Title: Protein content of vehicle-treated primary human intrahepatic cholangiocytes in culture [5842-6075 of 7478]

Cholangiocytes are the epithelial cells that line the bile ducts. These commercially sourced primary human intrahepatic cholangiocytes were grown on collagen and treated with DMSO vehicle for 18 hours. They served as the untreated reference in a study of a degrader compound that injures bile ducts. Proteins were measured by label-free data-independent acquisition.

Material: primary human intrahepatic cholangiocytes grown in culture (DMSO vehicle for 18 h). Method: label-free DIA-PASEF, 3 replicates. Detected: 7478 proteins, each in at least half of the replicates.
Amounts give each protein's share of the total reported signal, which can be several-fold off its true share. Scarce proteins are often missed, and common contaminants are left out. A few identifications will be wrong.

5842. STARD4, StAR-related lipid transfer protein 4: 8.4 ppm
5843. CDR2L, Cerebellar degeneration-related protein 2-like: 8.4 ppm
5844. PRXL2B, Prostamide/prostaglandin F synthase: 8.4 ppm
5845. JAK2, Tyrosine-protein kinase JAK2: 8.4 ppm
5846. OSBPL6, Oxysterol-binding protein-related protein 6: 8.4 ppm
5847. MXRA8, Matrix remodeling-associated protein 8: 8.4 ppm
5848. DCN, Decorin: 8.4 ppm
5849. YEATS2, YEATS domain-containing protein 2: 8.4 ppm
5850. TMED3, Transmembrane emp24 domain-containing protein 3: 8.4 ppm
5851. JMJD4, 2-oxoglutarate and iron-dependent oxygenase JMJD4: 8.4 ppm
5852. FBXW11, F-box/WD repeat-containing protein 11: 8.4 ppm
5853. CASTOR2, Cytosolic arginine sensor for mTORC1 subunit 2: 8.4 ppm
5854. TATDN3, Deoxyribonuclease TATDN3: 8.3 ppm
5855. ENTPD6, Ectonucleoside triphosphate diphosphohydrolase 6: 8.3 ppm
5856. SMCR8, Guanine nucleotide exchange protein SMCR8: 8.3 ppm
5857. CDCA8, Borealin: 8.3 ppm
5858. STAR, Steroidogenic acute regulatory protein, mitochondrial: 8.3 ppm
5859. FSTL3, Follistatin-related protein 3: 8.3 ppm
5860. PRIM1, DNA primase small subunit: 8.3 ppm
5861. PIK3CB, Phosphatidylinositol 4,5-bisphosphate 3-kinase catalytic subunit beta isoform: 8.3 ppm
5862. SVEP1, Sushi, von Willebrand factor type A, EGF and pentraxin domain-containing protein 1: 8.3 ppm
5863. EIF4EBP2, Eukaryotic translation initiation factor 4E-binding protein 2: 8.3 ppm
5864. RC3H2, Roquin-2: 8.3 ppm
5865. TMEM242, Transmembrane protein 242: 8.3 ppm
5866. DESI2, Deubiquitinase DESI2: 8.3 ppm
5867. DCAF16, DDB1- and CUL4-associated factor 16: 8.3 ppm
5868. PLEK2, Pleckstrin-2: 8.3 ppm
5869. NDUFC1, NADH dehydrogenase [ubiquinone] 1 subunit C1, mitochondrial: 8.3 ppm
5870. SBF2, Myotubularin-related protein 13: 8.3 ppm
5871. CCDC92, Coiled-coil domain-containing protein 92: 8.3 ppm
5872. VHL, von Hippel-Lindau disease tumor suppressor: 8.3 ppm
5873. INO80E, INO80 complex subunit E: 8.3 ppm
5874. SLITRK5, SLIT and NTRK-like protein 5: 8.3 ppm
5875. NADK, NAD kinase: 8.3 ppm
5876. SNX13, Sorting nexin-13: 8.3 ppm
5877. SENP6, Sentrin-specific protease 6: 8.3 ppm
5878. LYSMD1, LysM and putative peptidoglycan-binding domain-containing protein 1: 8.3 ppm
5879. TPX2, Targeting protein for Xklp2: 8.3 ppm
5880. DMAC2, Distal membrane-arm assembly complex protein 2: 8.2 ppm
5881. NABP1, SOSS complex subunit B2: 8.2 ppm
5882. NUP42, Nucleoporin NUP42: 8.2 ppm
5883. RCOR3, REST corepressor 3: 8.2 ppm
5884. CRTC1, CREB-regulated transcription coactivator 1: 8.2 ppm
5885. IQSEC2, IQ motif and SEC7 domain-containing protein 2: 8.2 ppm
5886. GALNT11, Polypeptide N-acetylgalactosaminyltransferase 11: 8.2 ppm
5887. TMEM63B, Mechanosensitive cation channel TMEM63B: 8.2 ppm
5888. PRPF18, Pre-mRNA-splicing factor 18: 8.2 ppm
5889. SLBP, Histone RNA hairpin-binding protein: 8.2 ppm
5890. TSPAN4, Tetraspanin-4: 8.2 ppm
5891. TMEM185B, Transmembrane protein 185B: 8.2 ppm
5892. AGPAT4, 1-acyl-sn-glycerol-3-phosphate acyltransferase delta: 8.2 ppm
5893. ATP5MJ, ATP synthase F(0) complex subunit j, mitochondrial: 8.2 ppm
5894. WDFY2, WD repeat and FYVE domain-containing protein 2: 8.2 ppm
5895. SLC30A5, Proton-coupled zinc antiporter SLC30A5: 8.2 ppm
5896. THAP11, THAP domain-containing protein 11: 8.2 ppm
5897. UBE3B, Ubiquitin-protein ligase E3B: 8.2 ppm
5898. OCIAD2, OCIA domain-containing protein 2: 8.2 ppm
5899. AZI2, 5-azacytidine-induced protein 2: 8.2 ppm
5900. GPATCH8, G patch domain-containing protein 8: 8.2 ppm
5901. UBXN6, UBX domain-containing protein 6: 8.1 ppm
5902. SLC39A14, Metal cation symporter ZIP14: 8.1 ppm
5903. SHFL, Shiftless antiviral inhibitor of ribosomal frameshifting protein: 8.1 ppm
5904. STMN3, Stathmin-3: 8.1 ppm
5905. TANGO2, Transport and Golgi organization protein 2 homolog: 8.1 ppm
5906. LRRC41, Leucine-rich repeat-containing protein 41: 8.1 ppm
5907. CDK5RAP2, CDK5 regulatory subunit-associated protein 2: 8.1 ppm
5908. DDX19A, ATP-dependent RNA helicase DDX19A: 8.1 ppm
5909. ZMIZ1, Zinc finger MIZ domain-containing protein 1: 8.1 ppm
5910. HERPUD1, Homocysteine-responsive endoplasmic reticulum-resident ubiquitin-like domain member 1 protein: 8.1 ppm
5911. HAUS5, HAUS augmin-like complex subunit 5: 8.1 ppm
5912. MTFMT, Methionyl-tRNA formyltransferase, mitochondrial: 8.1 ppm
5913. ZDHHC3, Palmitoyltransferase ZDHHC3: 8.1 ppm
5914. PID1, PTB-containing, cubilin and LRP1-interacting protein: 8.1 ppm
5915. BORCS6, BLOC-1-related complex subunit 6: 8.1 ppm
5916. TMEM70, Transmembrane protein 70, mitochondrial: 8.1 ppm
5917. RHBDF2, Inactive rhomboid protein 2: 8.1 ppm
5918. RAPGEF6, Rap guanine nucleotide exchange factor 6: 8.1 ppm
5919. PARS2, Probable proline--tRNA ligase, mitochondrial: 8.1 ppm
5920. HAUS4, HAUS augmin-like complex subunit 4: 8.1 ppm
5921. THBD, Thrombomodulin: 8.1 ppm
5922. CEMIP, Cell migration-inducing and hyaluronan-binding protein: 8.1 ppm
5923. MFAP3, Microfibril-associated glycoprotein 3: 8.1 ppm
5924. PDF, Peptide deformylase, mitochondrial: 8.1 ppm
5925. SIKE1, Suppressor of IKBKE 1: 8 ppm
5926. SNCA, Alpha-synuclein: 8 ppm
5927. RPS6KA6, Ribosomal protein S6 kinase alpha-6: 8 ppm
5928. TRMU, Mitochondrial tRNA-specific 2-thiouridylase 1: 8 ppm
5929. NEK8, Serine/threonine-protein kinase Nek8: 8 ppm
5930. PTK2B, Protein-tyrosine kinase 2-beta: 8 ppm
5931. DENND5B, DENN domain-containing protein 5B: 8 ppm
5932. INPP5A, Inositol polyphosphate-5-phosphatase A: 8 ppm
5933. MED12, Mediator of RNA polymerase II transcription subunit 12: 8 ppm
5934. CTDSPL, CTD small phosphatase-like protein: 8 ppm
5935. CCNK, Cyclin-K: 8 ppm
5936. DHX35, Probable ATP-dependent RNA helicase DHX35: 8 ppm
5937. ACVR1B, Activin receptor type-1B: 8 ppm
5938. MTERF3, Transcription termination factor 3, mitochondrial: 8 ppm
5939. TMEM223, Transmembrane protein 223: 8 ppm
5940. MINK1, Misshapen-like kinase 1: 8 ppm
5941. APOBEC3D, DNA dC->dU-editing enzyme APOBEC-3D: 8 ppm
5942. TREX1, Three-prime repair exonuclease 1: 8 ppm
5943. APOL3, Apolipoprotein L3: 8 ppm
5944. SCYL3, Protein-associating with the carboxyl-terminal domain of ezrin: 8 ppm
5945. SPAG5, Sperm-associated antigen 5: 8 ppm
5946. ETV6, Transcription factor ETV6: 8 ppm
5947. OARD1, ADP-ribose glycohydrolase OARD1: 8 ppm
5948. TPST2, Protein-tyrosine sulfotransferase 2: 8 ppm
5949. SAMD9L, Sterile alpha motif domain-containing protein 9-like: 8 ppm
5950. SMYD2, N-lysine methyltransferase SMYD2: 7.9 ppm
5951. ARSK, Arylsulfatase K: 7.9 ppm
5952. STS, Steryl-sulfatase: 7.9 ppm
5953. MAD2L1BP, MAD2L1-binding protein: 7.9 ppm
5954. TAF6L, TAF6-like RNA polymerase II p300/CBP-associated factor-associated factor 65 kDa subunit 6L: 7.9 ppm
5955. GPN3, GPN-loop GTPase 3: 7.9 ppm
5956. NUDT15, Nucleotide triphosphate diphosphatase NUDT15: 7.9 ppm
5957. FBXL20, F-box/LRR-repeat protein 20: 7.9 ppm
5958. ZEB2, Zinc finger E-box-binding homeobox 2: 7.9 ppm
5959. NECTIN1, Nectin-1: 7.9 ppm
5960. MAFF, Transcription factor MafF: 7.9 ppm
5961. AHCYL2, Adenosylhomocysteinase 3: 7.9 ppm
5962. ANAPC10, Anaphase-promoting complex subunit 10: 7.9 ppm
5963. RAP2C, Ras-related protein Rap-2c: 7.9 ppm
5964. ENGASE, Cytosolic endo-beta-N-acetylglucosaminidase: 7.9 ppm
5965. GAS6, Growth arrest-specific protein 6: 7.9 ppm
5966. CDKN2B, Cyclin-dependent kinase 4 inhibitor B: 7.9 ppm
5967. ERICH1, Glutamate-rich protein 1: 7.9 ppm
5968. CEP44, Centrosomal protein of 44 kDa: 7.9 ppm
5969. MIGA1, Mitoguardin 1: 7.9 ppm
5970. TTC21B, Tetratricopeptide repeat protein 21B: 7.9 ppm
5971. NUDT12, NAD-capped RNA hydrolase NUDT12: 7.8 ppm
5972. RSBN1L, Lysine-specific demethylase RSBN1L: 7.8 ppm
5973. CTDSPL2, CTD small phosphatase-like protein 2: 7.8 ppm
5974. DDX55, ATP-dependent RNA helicase DDX55: 7.8 ppm
5975. BTBD10, BTB/POZ domain-containing protein 10: 7.8 ppm
5976. CUEDC1, CUE domain-containing protein 1: 7.8 ppm
5977. PDCL, Phosducin-like protein: 7.8 ppm
5978. TRIM44, Tripartite motif-containing protein 44: 7.8 ppm
5979. SGF29, SAGA-associated factor 29: 7.8 ppm
5980. PTPRS, Receptor-type tyrosine-protein phosphatase S: 7.8 ppm
5981. MRPL51, Large ribosomal subunit protein mL51: 7.8 ppm
5982. RUNX2, Runt-related transcription factor 2: 7.8 ppm
5983. PAFAH2, Platelet-activating factor acetylhydrolase 2, cytoplasmic: 7.8 ppm
5984. LPAR1, Lysophosphatidic acid receptor 1: 7.8 ppm
5985. MYPN, Myopalladin: 7.8 ppm
5986. ATP11A, Phospholipid-transporting ATPase IH: 7.8 ppm
5987. CIAO3, Cytosolic iron-sulfur assembly component 3: 7.8 ppm
5988. NUS1, Dehydrodolichyl diphosphate synthase complex subunit NUS1: 7.8 ppm
5989. DPCD, Protein DPCD: 7.8 ppm
5990. FAM8A1, Protein FAM8A1: 7.8 ppm
5991. SSH1, Protein phosphatase Slingshot homolog 1: 7.8 ppm
5992. PTCD1, Pentatricopeptide repeat-containing protein 1, mitochondrial: 7.8 ppm
5993. LYRM4, LYR motif-containing protein 4: 7.8 ppm
5994. MZT2B, Mitotic-spindle organizing protein 2B: 7.8 ppm
5995. CTU1, Cytoplasmic tRNA 2-thiolation protein 1: 7.8 ppm
5996. C17orf75, Protein Njmu-R1: 7.8 ppm
5997. SLC35G2, Solute carrier family 35 member G2: 7.8 ppm
5998. UBE2B, Ubiquitin-conjugating enzyme E2 B: 7.8 ppm
5999. PCMTD2, Protein-L-isoaspartate O-methyltransferase domain-containing protein 2: 7.7 ppm
6000. VPS13D, Intermembrane lipid transfer protein VPS13D: 7.7 ppm
6001. TSR3, 18S rRNA aminocarboxypropyltransferase: 7.7 ppm
6002. MKRN1, E3 ubiquitin-protein ligase makorin-1: 7.7 ppm
6003. ATF6B, Cyclic AMP-dependent transcription factor ATF-6 beta: 7.7 ppm
6004. EED, Polycomb protein EED: 7.7 ppm
6005. SLC9A7, Sodium/hydrogen exchanger 7: 7.7 ppm
6006. TTF2, Transcription termination factor 2: 7.7 ppm
6007. SPAG1, Sperm-associated antigen 1: 7.7 ppm
6008. SNX15, Sorting nexin-15: 7.7 ppm
6009. ARSD, Arylsulfatase D: 7.7 ppm, found in 2 of 3
6010. GMIP, GEM-interacting protein: 7.7 ppm
6011. YPEL5, Protein yippee-like 5: 7.6 ppm
6012. HELZ, Probable helicase with zinc finger domain: 7.6 ppm
6013. MITD1, MIT domain-containing protein 1: 7.6 ppm
6014. ECHDC3, Enoyl-CoA hydratase domain-containing protein 3, mitochondrial: 7.6 ppm
6015. COL2A1, Collagen alpha-1(II) chain: 7.6 ppm
6016. APH1B, Gamma-secretase subunit APH-1B: 7.6 ppm
6017. SLC12A8, Solute carrier family 12 member 8: 7.6 ppm
6018. SLC11A2, Natural resistance-associated macrophage protein 2: 7.6 ppm
6019. DIS3L, DIS3-like exonuclease 1: 7.6 ppm
6020. CCDC91, Coiled-coil domain-containing protein 91: 7.6 ppm
6021. ULBP2, UL16-binding protein 2: 7.6 ppm
6022. APBA2, Amyloid-beta A4 precursor protein-binding family A member 2: 7.6 ppm
6023. KLHL7, Kelch-like protein 7: 7.6 ppm
6024. FLRT3, Leucine-rich repeat transmembrane protein FLRT3: 7.6 ppm
6025. DERPC, Decreased expression in renal and prostate cancer protein: 7.6 ppm
6026. CXCL5, C-X-C motif chemokine 5: 7.6 ppm
6027. MICALL2, MICAL-like protein 2: 7.6 ppm
6028. PFKFB3, 6-phosphofructo-2-kinase/fructose-2,6-bisphosphatase 3: 7.6 ppm
6029. DHX32, Putative pre-mRNA-splicing factor ATP-dependent RNA helicase DHX32: 7.6 ppm
6030. MCEE, Methylmalonyl-CoA epimerase, mitochondrial: 7.6 ppm
6031. ZNHIT6, Box C/D snoRNA protein 1: 7.6 ppm
6032. PLS1, Plastin-1: 7.6 ppm
6033. SLC38A1, Sodium-coupled neutral amino acid symporter 1: 7.5 ppm
6034. DSTYK, Dual serine/threonine and tyrosine protein kinase: 7.5 ppm
6035. ITPRIPL2, Inositol 1,4,5-trisphosphate receptor-interacting protein-like 2: 7.5 ppm
6036. HSPA12A, Heat shock 70 kDa protein 12A: 7.5 ppm
6037. ABHD17B, Alpha/beta hydrolase domain-containing protein 17B: 7.5 ppm
6038. STEAP1, STEAP1 protein: 7.5 ppm
6039. DNLZ, DNL-type zinc finger protein: 7.5 ppm
6040. TYW5, tRNA wybutosine-synthesizing protein 5: 7.5 ppm
6041. IQSEC1, IQ motif and SEC7 domain-containing protein 1: 7.5 ppm
6042. RBM23, Probable RNA-binding protein 23: 7.5 ppm
6043. HVCN1, Voltage-gated hydrogen channel 1: 7.5 ppm
6044. ALG6, Dolichyl pyrophosphate Man9GlcNAc2 alpha-1,3-glucosyltransferase: 7.5 ppm
6045. OGFOD3, 2-oxoglutarate and iron-dependent oxygenase domain-containing protein 3: 7.5 ppm
6046. CHD1, Chromodomain-helicase-DNA-binding protein 1: 7.5 ppm
6047. NARS2, Asparaginyl-tRNA synthetase: 7.5 ppm
6048. GPR108, Protein GPR108: 7.5 ppm
6049. CDK13, Cyclin-dependent kinase 13: 7.5 ppm
6050. ERBB2, Receptor tyrosine-protein kinase erbB-2: 7.5 ppm
6051. DUSP6, Dual specificity protein phosphatase 6: 7.5 ppm
6052. COLEC11, Collectin-11: 7.5 ppm
6053. LMTK2, Serine/threonine-protein kinase LMTK2: 7.5 ppm
6054. RPP25L, Ribonuclease P protein subunit p25-like protein: 7.5 ppm
6055. FSAF1, 40S small subunit processome assembly factor 1: 7.5 ppm
6056. YEATS4, YEATS domain-containing protein 4: 7.4 ppm
6057. MID1IP1, Mid1-interacting protein 1: 7.4 ppm
6058. SLC26A11, Sodium-independent sulfate anion transporter: 7.4 ppm
6059. USF2, Upstream stimulatory factor 2: 7.4 ppm
6060. MLPH, Melanophilin: 7.4 ppm
6061. CFLAR, CASP8 and FADD-like apoptosis regulator: 7.4 ppm
6062. SS18, Protein SSXT: 7.4 ppm
6063. SEMA4B, Semaphorin-4B: 7.4 ppm
6064. MBP, Myelin basic protein: 7.4 ppm
6065. PAM, Peptidyl-glycine alpha-amidating monooxygenase: 7.4 ppm
6066. STARD3, StAR-related lipid transfer protein 3: 7.4 ppm
6067. PRKAB2, 5'-AMP-activated protein kinase subunit beta-2: 7.4 ppm
6068. ANKRD39, Ankyrin repeat domain-containing protein 39: 7.4 ppm
6069. HDAC6, Protein deacetylase HDAC6: 7.4 ppm
6070. PYROXD1, Pyridine nucleotide-disulfide oxidoreductase domain-containing protein 1: 7.4 ppm
6071. NAGPA, N-acetylglucosamine-1-phosphodiester alpha-N-acetylglucosaminidase: 7.4 ppm
6072. MRPL2, Large ribosomal subunit protein uL2m: 7.4 ppm
6073. ASF1A, Histone chaperone ASF1A: 7.4 ppm
6074. TRIM62, E3 ubiquitin-protein ligase TRIM62: 7.4 ppm
6075. GSTM4, Glutathione S-transferase Mu 4: 7.4 ppm